Proteome of cortical synaptoneurosomes from juvenile wild-type C57BL/6 mice (1 to 391 of 8614)

Synaptoneurosomes are a crude synaptic fraction that contains sealed presynaptic terminals with attached postsynaptic membrane. Here they were prepared from the cortex of 4-week-old wild-type mice of both sexes by filtering the homogenate through nylon meshes down to 5 µm and pelleting at low speed. The fraction was profiled by isobaric-tag proteomics as the control for mice lacking the eIF4E kinases MNK1 or MNK2.

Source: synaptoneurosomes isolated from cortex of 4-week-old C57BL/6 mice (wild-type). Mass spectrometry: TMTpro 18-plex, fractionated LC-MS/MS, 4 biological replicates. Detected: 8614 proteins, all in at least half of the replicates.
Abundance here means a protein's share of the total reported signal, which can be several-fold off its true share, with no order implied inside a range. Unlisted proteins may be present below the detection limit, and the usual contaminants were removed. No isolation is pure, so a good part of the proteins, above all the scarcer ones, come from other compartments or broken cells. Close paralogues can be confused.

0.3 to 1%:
  Actin, cytoplasmic 1 (Actb)
  Sodium/potassium-transporting ATPase subunit alpha-3 (Atp1a3)
  Clathrin heavy chain 1 (Cltc)
  2',3'-cyclic-nucleotide 3'-phosphodiesterase (Cnp)
  Cytoplasmic dynein 1 heavy chain 1 (Dync1h1)
  Spectrin alpha chain, non-erythrocytic 1 (Sptan1)
  Spectrin beta chain, non-erythrocytic 1 (Sptbn1)

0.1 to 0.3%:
  Aconitate hydratase, mitochondrial (Aco2)
  F-actin cross-linking protein (Actn1)
  Fructose-bisphosphate aldolase A (Aldoa)
  Ankyrin-2 (Ank2)
  Ankyrin 3, epithelial (Ank3)
  Annexin A6 (Anxa6)
  AP-2 complex subunit beta (Ap2b1)
  AP-3 complex subunit delta-1 (Ap3d1)
  Sodium/potassium-transporting ATPase subunit alpha-1 (Atp1a1)
  Sodium/potassium-transporting ATPase subunit alpha-2 (Atp1a2)
  Sarcoplasmic/endoplasmic reticulum calcium ATPase 2 (Atp2a2)
  Plasma membrane calcium-transporting ATPase 1 (Atp2b1)
  Plasma membrane calcium-transporting ATPase 2 (Atp2b2)
  ATP synthase F(1) complex subunit alpha, mitochondrial (Atp5f1a)
  ATP synthase F(1) complex catalytic subunit beta, mitochondrial (Atp5f1b)
  ATP synthase peripheral stalk subunit d, mitochondrial (Atp5pd)
  V-type proton ATPase catalytic subunit A (Atp6v1a)
  V-type proton ATPase subunit B, brain isoform (Atp6v1b2)
  Protein bassoon (Bsn)
  Voltage-dependent calcium channel subunit alpha-2/delta-1 (Cacna2d1)
  Calcium-dependent secretion activator 1 (Cadps)
  Calcium/calmodulin-dependent protein kinase type II subunit beta (Camk2b)
  Creatine kinase B-type (Ckb)
  Contactin-1 (Cntn1)
  Dihydropyrimidinase-related protein 1 (Crmp1)
  Citrate synthase, mitochondrial (Cs)
  DmX-like protein 2 (Dmxl2)
  Dynamin-1 (Dnm1)
  Dihydropyrimidinase-related protein 2 (Dpysl2)
  Dihydropyrimidinase-related protein 3 (Dpysl3)
  Dystonin (Dst)
  Elongation factor 2 (Eef2)
  Alpha-enolase (Eno1)
  Erythrocyte membrane protein band 4.1 like 1 (Epb41l1)
  Band 4.1-like protein 3 (Epb41l3)
  ERC protein 2 (Erc2)
  Fatty acid synthase (Fasn)
  Glyceraldehyde-3-phosphate dehydrogenase (Gapdh)
  Rab GDP dissociation inhibitor alpha (Gdi1)
  Glial fibrillary acidic protein (Gfap)
  Glutamate dehydrogenase 1, mitochondrial (Glud1)
  Guanine nucleotide-binding protein G(o) subunit alpha (Gnao1)
  Aspartate aminotransferase, mitochondrial (Got2)
  Glycerol-3-phosphate dehydrogenase, mitochondrial (Gpd2)
  G protein-regulated inducer of neurite outgrowth 1 (Gprin1)
  Glutamate receptor 2 (Gria2)
  Histone H4 (H4c1)
  Hexokinase-1 (Hk1)
  Heat shock protein HSP 90-beta (Hsp90ab1)
  Heat shock 70 kDa protein 4 (Hspa4)
  Endoplasmic reticulum chaperone BiP (Hspa5)
  Heat shock cognate 71 kDa protein (Hspa8)
  60 kDa heat shock protein, mitochondrial (Hspd1)
  MICOS complex subunit Mic60 (Immt)
  Prolow-density lipoprotein receptor-related protein 1 (Lrp1)
  Microtubule-actin cross-linking factor 1, isoforms 1/2/3/4 (Macf1)
  Microtubule-associated protein 1A (Map1a)
  Microtubule-associated protein 1B (Map1b)
  Microtubule-associated protein 2 (Map2)
  Microtubule-associated protein 6 (Map6)
  Myelin basic protein (Mbp)
  Malate dehydrogenase, mitochondrial (Mdh2)
  Myosin-10 (Myh10)
  Unconventional myosin-XVIIIa (Myo18a)
  Unconventional myosin-Va (Myo5a)
  Neural cell adhesion molecule 1 (Ncam1)
  Nck-associated protein 1 (Nckap1)
  Neurofilament medium polypeptide (Nefm)
  Vesicle-fusing ATPase (Nsf)
  2-oxoglutarate dehydrogenase complex component E1 (Ogdh)
  Dynamin-like GTPase OPA1, mitochondrial (Opa1)
  Pyruvate carboxylase, mitochondrial (Pc)
  Protein piccolo (Pclo)
  Pyruvate dehydrogenase E1 component subunit alpha, somatic form, mitochondrial (Pdha1)
  Phosphoglycerate kinase 1 (Pgk1)
  Pyruvate kinase PKM (Pkm)
  Plectin (Plec)
  Peptidyl-prolyl cis-trans isomerase A (Ppia)
  Ryanodine receptor 2 (Ryr2)
  Excitatory amino acid transporter 2 (Slc1a2)
  Solute carrier family 25 member 3 (Slc25a3)
  ADP/ATP translocase 1 (Slc25a4)
  Spectrin beta chain, erythrocytic (Sptb)
  Spectrin beta chain (Sptbn2)
  SRC kinase signaling inhibitor 1 (Srcin1)
  Syntaxin-1B (Stx1b)
  Syntaxin-binding protein 1 (Stxbp1)
  Succinate--CoA ligase [ADP-forming] subunit beta, mitochondrial (Sucla2)
  Synapsin-1 (Syn1)
  Synapsin-2 (Syn2)
  Nesprin-1 (Syne1)
  Ras/Rap GTPase-activating protein SynGAP (Syngap1)
  Synaptojanin-1 (Synj1)
  Synaptotagmin-1 (Syt1)
  Talin-2 (Tln2)
  Tubulin alpha-1A chain (Tuba1a)
  Tubulin beta-2A chain (Tubb2a)
  Tubulin beta-4B chain (Tubb4b)
  Ubiquitin-like modifier-activating enzyme 1 (Uba1)
  Transitional endoplasmic reticulum ATPase (Vcp)
  14-3-3 protein epsilon (Ywhae)

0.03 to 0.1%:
  AP2-associated protein kinase 1 (Aak1)
  Alanine--tRNA ligase, cytoplasmic (Aars1)
  4-aminobutyrate aminotransferase, mitochondrial (Abat)
  3-ketoacyl-CoA thiolase, mitochondrial (Acaa2)
  ATP-citrate synthase (Acly)
  Long-chain-fatty-acid--CoA ligase ACSBG1 (Acsbg1)
  Long-chain-fatty-acid--CoA ligase 6 (Acsl6)
  Actin, alpha cardiac muscle 1 (Actc1/Acta1/Acta2/…)
  Alpha-actinin-2 (Actn2)
  Actinin alpha 4 (Actn4)
  Actin-related protein 3 (Actr3)
  Disintegrin and metalloproteinase domain-containing protein 22 (Adam22)
  Alpha-adducin (Add1)
  Beta-adducin (Add2)
  Afadin (Afdn)
  Mitochondrial inner membrane m-AAA protease component AFG3L2 (Afg3l2)
  S-adenosylhomocysteine hydrolase-like protein 1 (Ahcyl1)
  AHNAK nucleoprotein (Ahnak)
  CD166 antigen (Alcam)
  Cytosolic 10-formyltetrahydrofolate dehydrogenase (Aldh1l1)
  Fructose-bisphosphate aldolase C (Aldoc)
  Amphiphysin (Amph)
  AP-2 complex subunit alpha-1 (Ap2a1)
  AP-2 complex subunit alpha-2 (Ap2a2)
  AP-2 complex subunit mu (Ap2m1)
  AP-3 complex subunit beta-2 (Ap3b2)
  Rho GDP-dissociation inhibitor 1 (Arhgdia)
  Actin-related protein 2/3 complex subunit 2 (Arpc2)
  Astrotactin-1 (Astn1)
  Atlastin-1 (Atl1)
  Sodium/potassium-transporting ATPase subunit beta-1 (Atp1b1)
  Calcium-transporting ATPase (Atp2b3)
  Plasma membrane calcium-transporting ATPase 4 (Atp2b4)
  ATP synthase peripheral stalk subunit b, mitochondrial (Atp5pb)
  ATP synthase peripheral stalk subunit OSCP, mitochondrial (Atp5po)
  V-type proton ATPase 116 kDa subunit a 1 (Atp6v0a1)
  V-type proton ATPase subunit C 1 (Atp6v1c1)
  V-type proton ATPase subunit E 1 (Atp6v1e1)
  V-type proton ATPase subunit H (Atp6v1h)
  Phospholipid-transporting ATPase IA (Atp8a1)
  BAR/IMD domain-containing adapter protein 2 (Baiap2)
  Brain acid soluble protein 1 (Basp1)
  Myc box-dependent-interacting protein 1 (Bin1)
  Voltage-dependent calcium channel subunit alpha-2/delta-3 (Cacna2d3)
  Calmodulin-3 (Calm3/Calm2/Calm1)
  calcium/calmodulin-dependent protein kinase (Camk2a)
  CaM kinase-like vesicle-associated protein (Camkv)
  Cullin-associated NEDD8-dissociated protein 1 (Cand1)
  Calnexin (Canx)
  Adenylyl cyclase-associated protein 2 (Cap2)
  F-actin-capping protein subunit beta (Capzb)
  Peripheral plasma membrane protein CASK (Cask)
  Caskin-1 (Caskin1)
  T-complex protein 1 subunit gamma (Cct3)
  T-complex protein 1 subunit epsilon (Cct5)
  Serine/threonine-protein kinase MRCK beta (Cdc42bpb)
  Cofilin-1 (Cfl1)
  Citron Rho-interacting kinase (Cit)
  Cytoskeleton-associated protein 5 (Ckap5)
  Creatine kinase U-type, mitochondrial (Ckmt1)
  CLIP-associating protein 2 (Clasp2)
  CAP-GLY domain containing linker protein 1 (Clip1)
  Contactin-associated protein 1 (Cntnap1)
  Coronin-1C (Coro1c)
  Cytochrome c oxidase subunit 4 isoform 1, mitochondrial (Cox4i1)
  Copine-6 (Cpne6)
  Capping protein inhibiting regulator of actin like (Cracdl)
  Catenin alpha-2 (Ctnna2)
  Catenin beta-1 (Ctnnb1)
  Catenin delta-2 (Ctnnd2)
  Cortactin-binding protein 2 (Cttnbp2)
  Cytochrome c, somatic (Cycs)
  Cytoplasmic FMR1-interacting protein 2 (Cyfip2)
  Drebrin (Dbn1)
  Serine/threonine-protein kinase DCLK1 (Dclk1)
  Dynactin subunit 1 (Dctn1)
  ATP-dependent RNA helicase A (Dhx9)
  Dihydrolipoyllysine-residue acetyltransferase component of pyruvate dehydrogenase complex, mitochondrial (Dlat)
  Disks large homolog 1 (Dlg1)
  Disks large homolog 2 (Dlg2)
  Disks large homolog 3 (Dlg3)
  Disks large homolog 4 (Dlg4)
  DLG associated protein 2 (Dlgap2)
  Dynamin-1-like protein (Dnm1l)
  Dynamin-3 (Dnm3)
  Dedicator of cytokinesis protein 3 (Dock3)
  A-type potassium channel modulatory protein DPP6 (Dpp6)
  Dihydropyrimidinase-related protein 4 (Dpysl4)
  Dihydropyrimidinase-related protein 5 (Dpysl5)
  Cytoplasmic dynein 1 light intermediate chain 1 (Dync1li1)
  Enoyl-CoA hydratase, mitochondrial (Echs1)
  Elongation factor 1-alpha 1 (Eef1a1)
  EH domain-containing protein 3 (Ehd3)
  Gamma-enolase (Eno2)
  Band 4.1-like protein 2 (Epb41l2)
  Enhancer trap locus 4 (Etl4)
  Ezrin (Ezr)
  Fatty acid-binding protein 5 (Fabp5)
  Fumarate hydratase, mitochondrial (Fh)
  Flotillin-2 (Flot2)
  Fascin (Fscn1)
  Neuromodulin (Gap43)
  Guanine deaminase (Gda)
  Rab GDP dissociation inhibitor beta (Gdi2)
  Glutaminase kidney isoform, mitochondrial (Gls)
  Glutamine synthetase (Glul)
  Aspartate aminotransferase, cytoplasmic (Got1)
  Glucose-6-phosphate isomerase (Gpi)
  Metabotropic glycine receptor (Gpr158)
  Glutamate receptor ionotropic, NMDA 1 (Grin1)
  Glutamate receptor ionotropic, NMDA 2B (Grin2b)
  Metabotropic glutamate receptor 3 (Grm3)
  Glutathione S-transferase P 1 (Gstp1/Gstp2)
  Histone H2B type 1-F/J/L (H2bc7/H2bc12/Hist1h2bp/…)
  Trifunctional enzyme subunit alpha, mitochondrial (Hadha)
  Trifunctional enzyme subunit beta, mitochondrial (Hadhb)
  Hemoglobin subunit alpha (Hba)
  HECT domain E3 ubiquitin protein ligase 4 (Hectd4)
  Heterogeneous nuclear ribonucleoproteins A2/B1 (Hnrnpa2b1)
  Heterogeneous nuclear ribonucleoprotein L (Hnrnpl)
  Heterogeneous nuclear ribonucleoprotein U (Hnrnpu)
  Heterogeneous nuclear ribonucleoprotein U-like protein 2 (Hnrnpul2)
  Heat shock protein HSP 90-alpha (Hsp90aa1)
  Endoplasmin (Hsp90b1)
  Heat shock 70 kDa protein 12A (Hspa12a)
  Heat shock 70 kDa protein 4L (Hspa4l)
  Stress-70 protein, mitochondrial (Hspa9)
  Heat shock protein 105 kDa (Hsph1)
  E3 ubiquitin-protein ligase HUWE1 (Huwe1)
  Isoleucine--tRNA ligase, mitochondrial (Iars2)
  Isocitrate dehydrogenase [NADP] cytoplasmic (Idh1)
  Isocitrate dehydrogenase [NAD] subunit alpha, mitochondrial (Idh3a)
  Isocitrate dehydrogenase (Idh3b)
  Isocitrate dehydrogenase [NAD] subunit gamma 1, mitochondrial (Idh3g)
  Alpha-internexin (Ina)
  IQ motif and SEC7 domain-containing protein 2 (Iqsec2)
  Inositol 1,4,5-trisphosphate-gated calcium channel ITPR1 (Itpr1)
  Intersectin-1 (Itsn1)
  Kalirin (Kalrn)
  Kinesin-like protein KIF1A (Kif1a)
  Kinesin-like protein KIF21A (Kif21a)
  Kinesin-1 heavy chain (Kif5b)
  Kinesin heavy chain isoform 5C (Kif5c)
  Neural cell adhesion molecule L1 (L1cam)
  L-lactate dehydrogenase A chain (Ldha)
  L-lactate dehydrogenase B chain (Ldhb)
  Mitochondrial proton/calcium exchanger protein (Letm1)
  Prelamin-A/C (Lmna)
  Lamin-B1 (Lmnb1)
  Leucine-rich PPR motif-containing protein, mitochondrial (Lrpprc)
  Leucine-rich repeat-containing protein 7 (Lrrc7)
  Limbic system-associated membrane protein (Lsamp)
  MAP kinase-activating death domain protein (Madd)
  Microtubule-associated protein tau (Mapt)
  Malate dehydrogenase, cytoplasmic (Mdh1)
  NADP-dependent malic enzyme, mitochondrial (Me3)
  Monoglyceride lipase (Mgll)
  [F-actin]-monooxygenase MICAL3 (Mical3)
  Myosin phosphatase Rho-interacting protein (Mprip)
  Serine/threonine-protein kinase mTOR (Mtor)
  Myosin-14 (Myh14)
  Myosin-9 (Myh9)
  Unconventional myosin-VI (Myo6)
  Beta-soluble NSF attachment protein (Napb)
  Neurobeachin (Nbea)
  Neural cell adhesion molecule 2 (Ncam2)
  Protein NDRG2 (Ndrg2)
  NADH-ubiquinone oxidoreductase 75 kDa subunit, mitochondrial (Ndufs1)
  NADH dehydrogenase [ubiquinone] iron-sulfur protein 2, mitochondrial (Ndufs2)
  Neurofilament light polypeptide (Nefl)
  Neurofibromin (Nf1)
  Neurofascin (Nfasc)
  Ephexin-1 (Ngef)
  Nucleoside diphosphate kinase B (Nme2)
  Puromycin-sensitive aminopeptidase (Npepps)
  Neuroplastin (Nptn)
  Neuronal cell adhesion molecule (Nrcam)
  Neurexin-1 (Nrxn1)
  2-oxoglutarate dehydrogenase-like, mitochondrial (Ogdhl)
  Opioid binding protein/cell adhesion molecule-like (Opcml)
  Succinyl-CoA:3-ketoacid coenzyme A transferase 1, mitochondrial (Oxct1)
  Oxidation resistance protein 1 (Oxr1)
  Protein disulfide-isomerase (P4hb)
  Protein kinase C and casein kinase substrate in neurons protein 1 (Pacsin1)
  Platelet-activating factor acetylhydrolase IB subunit beta (Pafah1b1)
  Paralemmin-1 (Palm)
  Protein PALS2 (Pals2)
  cGMP-dependent 3',5'-cyclic phosphodiesterase (Pde2a)
  Pyruvate dehydrogenase E1 component subunit beta, mitochondrial (Pdhb)
  Protein disulfide-isomerase A3 (Pdia3)
  ATP-dependent 6-phosphofructokinase, muscle type (Pfkm)
  ATP-dependent 6-phosphofructokinase, platelet type (Pfkp)
  Phosphoglycerate mutase 1 (Pgam1)
  Phosphoglucomutase-1 (Pgm1)
  Phosphatidylinositol 4-kinase alpha (Pi4ka)
  1-phosphatidylinositol 4,5-bisphosphate phosphodiesterase beta-1 (Plcb1)
  Myelin proteolipid protein (Plp1)
  Plexin-A1 (Plxna1)
  Plexin-A4 (Plxna4)
  Plexin-D1 (Plxnd1)
  Liprin-alpha-3 (Ppfia3)
  Neurabin-1 (Ppp1r9a)
  Serine/threonine-protein phosphatase 2A 65 kDa regulatory subunit A alpha isoform (Ppp2r1a)
  Protein phosphatase 3 catalytic subunit alpha (Ppp3ca)
  Peroxiredoxin-6 (Prdx6)
  Protein kinase C beta type (Prkcb)
  Protein kinase C gamma type (Prkcg)
  Protein-tyrosine kinase 2-beta (Ptk2b)
  Receptor-type tyrosine-protein phosphatase delta (Ptprd)
  Receptor-type tyrosine-protein phosphatase S (Ptprs)
  Glycogen phosphorylase, brain form (Pygb)
  Glycogen phosphorylase, muscle form (Pygm)
  Ras-related protein Rab-14 (Rab14)
  small monomeric GTPase (Rab1a)
  Ras-related protein Rab-3A (Rab3a)
  Ras-related C3 botulinum toxin substrate 1 (Rac1)
  E3 SUMO-protein ligase RanBP2 (Ranbp2)
  Rap1 GTPase-GDP dissociation stimulator 1 (Rap1gds1)
  Regulating synaptic membrane exocytosis protein 1 (Rims1)
  Rho-associated protein kinase 2 (Rock2)
  Rabphilin-3A (Rph3a)
  Ubiquitin-ribosomal protein eS31 fusion protein (Rps27a/Uba52/Ubb/…)
  Reticulon-1 (Rtn1)
  Reticulon-3 (Rtn3)
  Reticulon-4 (Rtn4)
  Myotubularin-related protein 5 (Sbf1)
  Sodium channel protein type 2 subunit alpha (Scn2a)
  Succinate dehydrogenase [ubiquinone] flavoprotein subunit, mitochondrial (Sdha)
  Succinate dehydrogenase [ubiquinone] iron-sulfur subunit, mitochondrial (Sdhb)
  Septin-11 (Septin11)
  Neuronal-specific septin-3 (Septin3)
  Septin-5 (Septin5)
  Septin-7 (Septin7)
  Septin-8 (Septin8)
  SH3-containing GRB2-like protein 3-interacting protein 1 (Sgip1)
  Endophilin-A1 (Sh3gl2)
  SH3 and multiple ankyrin repeat domains protein 1 (Shank1)
  SH3 and multiple ankyrin repeat domains protein 2 (Shank2)
  SH3 and multiple ankyrin repeat domains protein 3 (Shank3)
  Signal-induced proliferation-associated 1-like protein 1 (Sipa1l1)
  Tyrosine-protein phosphatase non-receptor type substrate 1 (Sirpa)
  NAD-dependent protein deacetylase sirtuin-2 (Sirt2)
  Solute carrier family 12 member 2 (Slc12a2)
  Solute carrier family 12 member 5 (Slc12a5)
  Excitatory amino acid transporter 1 (Slc1a3)
  Electrogenic aspartate/glutamate antiporter SLC25A12, mitochondrial (Slc25a12)
  Sodium-driven chloride bicarbonate exchanger (Slc4a10)
  Anion exchange protein (Slc4a4)
  Sodium/calcium exchanger 1 (Slc8a1)
  Sodium/calcium exchanger 2 (Slc8a2)
  Synaptosomal-associated protein 25 (Snap25)
  Clathrin coat assembly protein AP180 (Snap91)
  Sorbin and SH3 domain-containing protein 2 (Sorbs2)
  Spectrin beta chain (Sptbn4)
  Stress-induced-phosphoprotein 1 (Stip1)
  Syntaxin-1A (Stx1a)
  Synaptopodin (Synpo)
  Transketolase (Tkt)
  non-specific serine/threonine protein kinase (Tnik)
  Tenascin-R (Tnr)
  Mitochondrial import receptor subunit TOM70 (Tomm70)
  DNA topoisomerase 2-beta (Top2b)
  Triosephosphate isomerase (Tpi1)
  Tropomyosin alpha-3 chain (Tpm3)
  Tripeptidyl-peptidase 2 (Tpp2)
  Triple functional domain protein (Trio)
  Elongation factor Tu, mitochondrial (Tufm)
  E3 ubiquitin-protein ligase UBR4 (Ubr4)
  Ubiquitin carboxyl-terminal hydrolase isozyme L1 (Uchl1)
  Protein unc-13 homolog A (Unc13a)
  Cytochrome b-c1 complex subunit 2, mitochondrial (Uqcrc2)
  Ubiquitin carboxyl-terminal hydrolase 9X (Usp9x)
  Vinculin (Vcl)
  Non-selective voltage-gated ion channel VDAC1 (Vdac1)
  Non-selective voltage-gated ion channel VDAC3 (Vdac3)
  Intermembrane lipid transfer protein VPS13A (Vps13a)
  Intermembrane lipid transfer protein VPS13C (Vps13c)
  Visinin-like protein 1 (Vsnl1)
  Actin-binding protein WASF1 (Wasf1)
  WD repeat-containing protein 1 (Wdr1)
  WD repeat-containing protein 47 (Wdr47)
  WD repeat-containing protein 7 (Wdr7)
  14-3-3 protein zeta/delta (Ywhaz)

Presynaptic active-zone scaffolds (bassoon, piccolo) rank highly, along with vesicle-cycle proteins such as Munc18-1 (STXBP1), dynamin-1, synapsin-1, synaptotagmin-1 and NSF, and the postsynaptic Ras/Rap GTPase-activating protein SynGAP. The fraction is far from pure synaptic material, however: the myelin protein CNP ranks above bassoon, piccolo, synapsin-1 and SynGAP, and MBP, histone H4 from nuclei and beta-globin from blood are also present, as expected of a crude filtration fraction.